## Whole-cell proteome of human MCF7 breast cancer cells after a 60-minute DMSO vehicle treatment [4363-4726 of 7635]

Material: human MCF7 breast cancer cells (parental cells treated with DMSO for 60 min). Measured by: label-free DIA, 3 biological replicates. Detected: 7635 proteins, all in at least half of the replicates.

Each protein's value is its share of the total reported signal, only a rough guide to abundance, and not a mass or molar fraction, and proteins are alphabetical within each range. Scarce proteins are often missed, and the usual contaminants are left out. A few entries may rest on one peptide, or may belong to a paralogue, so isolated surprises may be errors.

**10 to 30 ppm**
ABCA12 (Glucosylceramide transporter ABCA12)
ABT1 (Activator of basal transcription 1)
ACBD5 (Acyl-CoA-binding domain-containing protein 5)
ACSF2 (Medium-chain acyl-CoA ligase ACSF2, mitochondrial)
ACYP2 (Acylphosphatase-2)
AEBP2 (Zinc finger protein AEBP2)
AGRN (Agrin)
AGTRAP (Type-1 angiotensin II receptor-associated protein)
AIF1L (Allograft inflammatory factor 1-like)
ALG10/ALG10B (Dol-P-Glc:Glc(2)Man(9)GlcNAc(2)-PP-Dol alpha-1,2-glucosyltransferase)
ALG12 (Dol-P-Man:Man(7)GlcNAc(2)-PP-Dol alpha-1,6-mannosyltransferase)
AMFR (E3 ubiquitin-protein ligase AMFR)
AMZ2 (Archaemetzincin-2)
ANKRD27 (Ankyrin repeat domain-containing protein 27)
ANKRD50 (Ankyrin repeat domain-containing protein 50)
AP1S2 (AP-1 complex subunit sigma-2)
AP3M2 (AP-3 complex subunit mu-2)
AP5Z1 (AP-5 complex subunit zeta-1)
APLP2 (Amyloid beta precursor like protein 2)
ARF1 (ADP-ribosylation factor 1)
ARID1A (AT-rich interactive domain-containing protein 1A)
ARID1B (AT-rich interactive domain-containing protein 1B)
ARL6IP4 (ADP-ribosylation factor-like protein 6-interacting protein 4)
ARMC6 (Armadillo repeat-containing protein 6)
ASB6 (Ankyrin repeat and SOCS box protein 6)
ASDURF (ASNSD1 upstream open reading frame protein)
ATOX1 (Copper transport protein ATOX1)
ATXN2 (Ataxin-2)
ATXN3 (Ataxin-3)
B3GALNT1 (UDP-GalNAc:beta-1,3-N-acetylgalactosaminyltransferase 1)
BACC1 (BPTF-associated chromatin complex component 1)
BCKDHA (2-oxoisovalerate dehydrogenase subunit alpha, mitochondrial)
BICD2 (Protein bicaudal D homolog 2)
BIN1 (Myc box-dependent-interacting protein 1)
BOLA1 (BolA-like protein 1)
BRAP (BRCA1-associated protein)
BRD1 (Bromodomain-containing protein 1)
BRD4 (Bromodomain-containing protein 4)
BRMS1 (Breast cancer metastasis-suppressor 1)
BRPF1 (Peregrin)
BTBD1 (BTB/POZ domain-containing protein 1)
C19orf53 (Leydig cell tumor 10 kDa protein homolog)
C1orf122 (Uncharacterized protein C1orf122)
C2CD5 (C2 domain-containing protein 5)
CARNMT1 (Carnosine N-methyltransferase)
CCDC117 (Coiled-coil domain-containing protein 117)
CCDC127 (Coiled-coil domain-containing protein 127)
CCDC59 (Thyroid transcription factor 1-associated protein 26)
CCNB2 (G2/mitotic-specific cyclin-B2)
CCND3 (G1/S-specific cyclin-D3)
CDC45 (Cell division control protein 45 homolog)
CDK11B (Cyclin-dependent kinase 11B)
CDK5RAP1 (Mitochondrial tRNA methylthiotransferase CDK5RAP1)
CDS1 (Phosphatidate cytidylyltransferase 1)
CDS2 (Phosphatidate cytidylyltransferase 2)
CEBPB (CCAAT/enhancer-binding protein beta)
CEP41 (Centrosomal protein of 41 kDa)
CHST14 (Carbohydrate sulfotransferase 14)
CHTF8 (Chromosome transmission fidelity protein 8 homolog)
CLN3 (Battenin)
CLN5 (Bis(monoacylglycero)phosphate synthase CLN5)
CNOT6 (CCR4-NOT transcription complex subunit 6)
COL1A1 (Collagen alpha-1(I) chain)
COMMD5 (COMM domain-containing protein 5)
COQ3 (Ubiquinone biosynthesis O-methyltransferase, mitochondrial)
COX11 (Cytochrome c oxidase assembly protein COX11, mitochondrial)
CREB1 (Cyclic AMP-responsive element-binding protein 1)
CXXC1 (CXXC-type zinc finger protein 1)
DAAM1 (Disheveled-associated activator of morphogenesis 1)
DDX60 (Probable ATP-dependent RNA helicase DDX60)
DERA (Deoxyribose-phosphate aldolase)
DGAT1 (Diacylglycerol O-acyltransferase 1)
DGKZ (Diacylglycerol kinase zeta)
DHRS1 (Dehydrogenase/reductase SDR family member 1)
DHX32 (Putative pre-mRNA-splicing factor ATP-dependent RNA helicase DHX32)
DHX35 (Probable ATP-dependent RNA helicase DHX35)
DNAJC1 (DnaJ homolog subfamily C member 1)
DNTTIP1 (Deoxynucleotidyltransferase terminal-interacting protein 1)
DNTTIP2 (Deoxynucleotidyltransferase terminal-interacting protein 2)
DST (Dystonin)
DUS3L (tRNA-dihydrouridine(47) synthase [NAD(P)(+)]-like)
DVL2 (Segment polarity protein dishevelled homolog DVL-2)
DYNLRB1 (Dynein light chain roadblock-type 1)
DYNLT1 (Dynein light chain Tctex-type 1)
EEF1AKMT1 (EEF1A lysine methyltransferase 1)
EHD3 (EH domain-containing protein 3)
EIF4ENIF1 (Eukaryotic translation initiation factor 4E transporter)
ELL (RNA polymerase II elongation factor ELL)
ELOF1 (Transcription elongation factor 1 homolog)
ELP4 (Elongator complex protein 4)
EML2 (Echinoderm microtubule-associated protein-like 2)
ENGASE (Cytosolic endo-beta-N-acetylglucosaminidase)
EPB41L2 (Band 4.1-like protein 2)
EPC1 (Enhancer of polycomb homolog 1)
EPHX2 (Bifunctional epoxide hydrolase 2)
ERBB2 (Receptor tyrosine-protein kinase erbB-2)
EXOC6B (Exocyst complex component 6B)
EXT2 (Exostosin-2)
FAIM (Fas apoptotic inhibitory molecule 1)
FAM133B (Protein FAM133B)
FARS2 (Phenylalanine--tRNA ligase, mitochondrial)
FBXO21 (F-box only protein 21)
FBXO3 (F-box only protein 3)
FCSK (L-fucose kinase)
FEM1B (Protein fem-1 homolog B)
FIBP (Acidic fibroblast growth factor intracellular-binding protein)
FIRRM (FIGNL1-interacting regulator of recombination and mitosis)
FITM2 (Acyl-coenzyme A diphosphatase FITM2)
FN3K (Fructosamine-3-kinase)
FN3KRP (Ketosamine-3-kinase)
FNTB (Protein farnesyltransferase subunit beta)
FOXK2 (Forkhead box protein K2)
FOXRED1 (FAD-dependent oxidoreductase domain-containing protein 1)
GCHFR (GTP cyclohydrolase 1 feedback regulatory protein)
GDE1 (Glycerophosphodiester phosphodiesterase 1)
GEMIN6 (Gem-associated protein 6)
GGA3 (ADP-ribosylation factor-binding protein GGA3)
GLRX2 (Glutaredoxin-2, mitochondrial)
GLUD2 (Glutamate dehydrogenase 2, mitochondrial)
GMIP (GEM-interacting protein)
GMNN (Geminin)
GNA12 (Guanine nucleotide-binding protein subunit alpha-12)
GNB3 (Guanine nucleotide-binding protein G(I)/G(S)/G(T) subunit beta-3)
GOLGA3 (Golgin subfamily A member 3)
GPC6 (Glypican-6)
GPT2 (Alanine aminotransferase 2)
GRPEL2 (GrpE protein homolog 2, mitochondrial)
GUF1 (Translation factor GUF1, mitochondrial)
HDC (Histidine decarboxylase)
HERC6 (Probable E3 ubiquitin-protein ligase HERC6)
HIRA (Protein HIRA)
HPCAL1 (Hippocalcin-like protein 1)
HPF1 (Histone PARylation factor 1)
HPGD (15-hydroxyprostaglandin dehydrogenase [NAD(+)])
HSD17B7 (3-keto-steroid reductase/17-beta-hydroxysteroid dehydrogenase 7)
HYPK (Huntingtin-interacting protein K)
ICOSLG (ICOS ligand)
IFIH1 (Interferon-induced helicase C domain-containing protein 1)
IFITM3 (Interferon-induced transmembrane protein 3)
INO80C (INO80 complex subunit C)
INTS12 (Integrator complex subunit 12)
INTS9 (Integrator complex subunit 9)
IP6K1 (Inositol hexakisphosphate kinase 1)
IPO13 (Importin-13)
IRAK1 (Interleukin-1 receptor-associated kinase 1)
IRF2BP2 (Interferon regulatory factor 2-binding protein 2)
IRS1 (Insulin receptor substrate 1)
ISCA2 (Iron-sulfur cluster assembly 2 homolog, mitochondrial)
ISY1 (Pre-mRNA-splicing factor ISY1 homolog)
JAK1 (Tyrosine-protein kinase JAK1)
KCTD3 (BTB/POZ domain-containing protein KCTD3)
KCTD9 (BTB/POZ domain-containing protein KCTD9)
KIAA0319L (Dyslexia-associated protein KIAA0319-like protein)
KIF1B (Kinesin-like protein KIF1B)
KLHDC2 (Kelch domain-containing protein 2)
KLHL22 (Kelch-like protein 22)
L1CAM (Neural cell adhesion molecule L1)
LACTB (Serine beta-lactamase-like protein LACTB, mitochondrial)
LAGE3 (EKC/KEOPS complex subunit LAGE3)
LAMB3 (Laminin subunit beta-3)
LCMT2 (tRNA wybutosine-synthesizing protein 4)
LHPP (Phospholysine phosphohistidine inorganic pyrophosphate phosphatase)
LIMS1 (LIM and senescent cell antigen-like-containing domain protein 1)
LMF2 (Lipase maturation factor 2)
LRRC41 (Leucine-rich repeat-containing protein 41)
LSM5 (U6 snRNA-associated Sm-like protein LSm5)
MAN1A1 (Mannosyl-oligosaccharide 1,2-alpha-mannosidase IA)
MAP3K2 (Mitogen-activated protein kinase kinase kinase 2)
MASTL (Serine/threonine-protein kinase greatwall)
MBD3 (Methyl-CpG-binding domain protein 3)
MED13 (Mediator of RNA polymerase II transcription subunit 13)
MED14 (Mediator of RNA polymerase II transcription subunit 14)
MED18 (Mediator of RNA polymerase II transcription subunit 18)
MED25 (Mediator of RNA polymerase II transcription subunit 25)
MED6 (Mediator of RNA polymerase II transcription subunit 6)
MFAP1 (Microfibrillar-associated protein 1)
MFGE8 (Lactadherin)
MICU2 (Calcium uptake protein 2, mitochondrial)
MIDEAS (Mitotic deacetylase-associated SANT domain protein)
MIOS (GATOR2 complex protein MIOS)
MKLN1 (Muskelin)
MPRIP (Myosin phosphatase Rho-interacting protein)
MRPL42 (Large ribosomal subunit protein mL42)
MRPL52 (Large ribosomal subunit protein mL52)
MRPL57 (Large ribosomal subunit protein mL63)
MT-ND6 (NADH-ubiquinone oxidoreductase chain 6)
MTARC2 (Mitochondrial amidoxime reducing component 2)
MTMR1 (Phosphatidylinositol-3-phosphate phosphatase MTMR1)
MTO1 (5-taurinomethyluridine-[tRNA] synthase subunit MTO1, mitochondrial)
MUC1 (Mucin-1)
MUL1 (Mitochondrial ubiquitin ligase activator of NFKB 1)
MYO1E (Unconventional myosin-Ie)
NAF1 (H/ACA ribonucleoprotein complex non-core subunit NAF1)
NAT1 (Arylamine N-acetyltransferase 1)
NCBP2AS2 (Protein NCBP2AS2)
NEDD1 (Protein NEDD1)
NEDD4L (E3 ubiquitin-protein ligase NEDD4-like)
NENF (Neudesin)
NF1 (Neurofibromin)
NF2 (Merlin)
NFKB2 (Nuclear factor NF-kappa-B p100 subunit)
NFKBIA (NF-kappa-B inhibitor alpha)
NGLY1 (Peptide-N(4)-(N-acetyl-beta-glucosaminyl)asparagine amidase)
NHSL3 (NHS-like protein 3)
NKIRAS2 (NF-kappa-B inhibitor-interacting Ras-like protein 2)
NRF1 (Nuclear respiratory factor 1)
NSMCE4A (Non-structural maintenance of chromosomes element 4 homolog A)
NUBPL (Iron-sulfur cluster transfer protein NUBPL)
NUDT14 (Uridine diphosphate glucose pyrophosphatase NUDT14)
NUDT15 (Nucleotide triphosphate diphosphatase NUDT15)
NUDT19 (Acyl-coenzyme A diphosphatase NUDT19)
NUDT4 (Diphosphoinositol polyphosphate phosphohydrolase 2)
NUDT9 (ADP-ribose pyrophosphatase, mitochondrial)
NUP62 (Nuclear pore glycoprotein p62)
OAS2 (2'-5'-oligoadenylate synthase 2)
OASL (2'-5'-oligoadenylate synthase-like protein)
OPLAH (5-oxoprolinase)
OS9 (Protein OS-9)
OSBPL10 (Oxysterol-binding protein-related protein 10)
PAXBP1 (PAX3- and PAX7-binding protein 1)
PDPK1 (3-phosphoinositide-dependent protein kinase 1)
PFDN1 (Prefoldin subunit 1)
PHAF1 (Phagosome assembly factor 1)
PHF14 (PHD finger protein 14)
PI4K2B (Phosphatidylinositol 4-kinase type 2-beta)
PISD (Phosphatidylserine decarboxylase proenzyme, mitochondrial)
PLCG2 (1-phosphatidylinositol 4,5-bisphosphate phosphodiesterase gamma-2)
PNPLA6 (Patatin-like phospholipase domain-containing protein 6)
POGLUT3 (Protein O-glucosyltransferase 3)
POLR2C (DNA-directed RNA polymerase II subunit RPB3)
POM121 (Nuclear envelope pore membrane protein POM 121)
POMT1 (Protein O-mannosyl-transferase 1)
PPP2R5C (Serine/threonine-protein phosphatase 2A 56 kDa regulatory subunit gamma isoform)
PRELID1 (PRELI domain-containing protein 1, mitochondrial)
PRKACB (cAMP-dependent protein kinase catalytic subunit beta)
PRSS8 (Prostasin)
PRTFDC1 (Phosphoribosyltransferase domain-containing protein 1)
PSMB8 (Proteasome subunit beta type-8)
Q6ZSR9 (Uncharacterized protein FLJ45252)
QKI (KH domain-containing RNA-binding protein QKI)
RABGEF1 (Rab5 GDP/GTP exchange factor)
RAD51 (DNA repair protein RAD51 homolog 1)
RAI14 (Ankycorbin)
RALGAPA1 (Ral GTPase-activating protein subunit alpha-1)
RANBP6 (Ran-binding protein 6)
RAVER2 (Ribonucleoprotein PTB-binding 2)
RBCK1 (RanBP-type and C3HC4-type zinc finger-containing protein 1)
RBKS (Ribokinase)
RBM45 (RNA-binding protein 45)
RBM4B (RNA-binding protein 4B)
RBM7 (RNA-binding protein 7)
RBMXL1 (RNA binding motif protein, X-linked-like-1)
RELCH (RAB11-binding protein RELCH)
REPIN1 (DNA-binding protein REPIN1)
RFX1 (MHC class II regulatory factor RFX1)
RING1 (E3 ubiquitin-protein ligase RING1)
RNF2 (E3 ubiquitin-protein ligase RING2)
ROBO1 (Roundabout homolog 1)
RPF1 (Ribosome production factor 1)
RPS6KA1 (Ribosomal protein S6 kinase alpha-1)
RPUSD3 (Mitochondrial mRNA pseudouridine synthase RPUSD3)
RUFY2 (RUN and FYVE domain-containing protein 2)
SCLY (Selenocysteine lyase)
SETX (Probable helicase senataxin)
SEZ6L2 (Seizure 6-like protein 2)
SFT2D3 (Vesicle transport protein SFT2C)
SIAH2 (E3 ubiquitin-protein ligase SIAH2)
SIRT1 (NAD-dependent protein deacetylase sirtuin-1)
SIRT2 (NAD-dependent protein deacetylase sirtuin-2)
SLC19A2 (Thiamine transporter 1)
SLC22A5 (Organic cation/carnitine transporter 2)
SLC25A21 (Mitochondrial 2-oxodicarboxylate carrier)
SLC35E1 (Solute carrier family 35 member E1)
SLC39A10 (Zinc transporter ZIP10)
SLC44A1 (Choline transporter-like protein 1)
SMAD4 (Mothers against decapentaplegic homolog 4)
SMARCAD1 (SWI/SNF-related matrix-associated actin-dependent regulator of chromatin subfamily A containing DEAD/H box 1)
SMC6 (Structural maintenance of chromosomes protein 6)
SMG6 (Telomerase-binding protein EST1A)
SNAPC4 (snRNA-activating protein complex subunit 4)
SNX18 (Sorting nexin-18)
SNX30 (Sorting nexin-30)
SPATS2 (Spermatogenesis-associated serine-rich protein 2)
SPIN1 (Spindlin-1)
SPTBN4 (Spectrin beta chain, non-erythrocytic 4)
SRSF4 (Serine/arginine-rich splicing factor 4)
SRXN1 (Sulfiredoxin-1)
STARD3NL (STARD3 N-terminal-like protein)
STK25 (Serine/threonine-protein kinase 25)
SUDS3 (Sin3 histone deacetylase corepressor complex component SDS3)
SUGP1 (SURP and G-patch domain-containing protein 1)
SULF2 (Extracellular sulfatase Sulf-2)
SULT1A3/SULT1A4 (Sulfotransferase 1A3)
TACC2 (Transforming acidic coiled-coil-containing protein 2)
TADA1 (Transcriptional adapter 1)
TAF4 (Transcription initiation factor TFIID subunit 4)
TAF6 (Transcription initiation factor TFIID subunit 6)
TAF6L (TAF6-like RNA polymerase II p300/CBP-associated factor-associated factor 65 kDa subunit 6L)
TAF7 (Transcription initiation factor TFIID subunit 7)
TBC1D1 (TBC1 domain family member 1)
TBC1D4 (TBC1 domain family member 4)
TECPR2 (Tectonin beta-propeller repeat-containing protein 2)
TFB1M (Dimethyladenosine transferase 1, mitochondrial)
THADA (tRNA (32-2'-O)-methyltransferase regulator THADA)
THOC7 (THO complex subunit 7)
TLE1 (Transducin-like enhancer protein 1)
TMED8 (Protein TMED8)
TMEM106B (Transmembrane protein 106B)
TMEM167B (Protein kish-B)
TMEM168 (Transmembrane protein 168)
TMEM184A (Transmembrane protein 184A)
TMEM222 (Transmembrane protein 222)
TMEM223 (Transmembrane protein 223)
TMEM238 (Transmembrane protein 238)
TMEM41B (Transmembrane protein 41B)
TMEM50B (Transmembrane protein 50B)
TNK1 (Non-receptor tyrosine-protein kinase TNK1)
TOX4 (TOX high mobility group box family member 4)
TRAPPC11 (Trafficking protein particle complex subunit 11)
TRAPPC9 (Trafficking protein particle complex subunit 9)
TRIM56 (E3 ubiquitin-protein ligase TRIM56)
TRMT11 (tRNA (guanine(10)-N(2))-methyltransferase TRMT11)
TRMT2A (tRNA (uracil-5-)-methyltransferase homolog A)
TRMT2B (tRNA (uracil-5-)-methyltransferase homolog B)
TRMU (Mitochondrial tRNA-specific 2-thiouridylase 1)
TRPC4AP (Short transient receptor potential channel 4-associated protein)
TSC2 (Tuberin)
TSPAN6 (Tetraspanin-6)
TTPAL (Alpha-tocopherol transfer protein-like)
TUBB2A (Tubulin beta-2A chain)
TWNK (Twinkle mtDNA helicase)
TXNDC15 (Thioredoxin domain-containing protein 15)
TXNL4A (Thioredoxin-like protein 4A)
UBAP2 (Ubiquitin-associated protein 2)
UBE2J1 (Ubiquitin-conjugating enzyme E2 J1)
UBIAD1 (UbiA prenyltransferase domain-containing protein 1)
USE1 (Vesicle transport protein USE1)
USP19 (Ubiquitin carboxyl-terminal hydrolase 19)
USP34 (Ubiquitin carboxyl-terminal hydrolase 34)
UXS1 (UDP-glucuronic acid decarboxylase 1)
VCPIP1 (Deubiquitinating protein VCPIP1)
VEZF1 (Vascular endothelial zinc finger 1)
WASHC3 (WASH complex subunit 3)
WDR54 (WD repeat-containing protein 54)
WIZ (Protein Wiz)
WRAP53 (Telomerase Cajal body protein 1)
WTAP (Pre-mRNA-splicing regulator WTAP)
WWOX (WW domain-containing oxidoreductase)
WWP2 (NEDD4-like E3 ubiquitin-protein ligase WWP2)
XRCC4 (DNA repair protein XRCC4)
YEATS2 (YEATS domain-containing protein 2)
YIPF5 (Protein YIPF5)
ZBTB7A (Zinc finger and BTB domain-containing protein 7A)
ZBTB8OS (Protein archease)
ZC2HC1A (Zinc finger C2HC domain-containing protein 1A)
ZC3H13 (Zinc finger CCCH domain-containing protein 13)
ZC3H7B (Zinc finger CCCH domain-containing protein 7B)
ZCCHC8 (Zinc finger CCHC domain-containing protein 8)
ZMYM4 (Zinc finger MYM-type protein 4)
ZNF148 (Zinc finger protein 148)
ZNF316 (Zinc finger protein 316)
ZNF330 (Zinc finger protein 330)
ZNF592 (Zinc finger protein 592)
ZNFX1 (NFX1-type zinc finger-containing protein 1)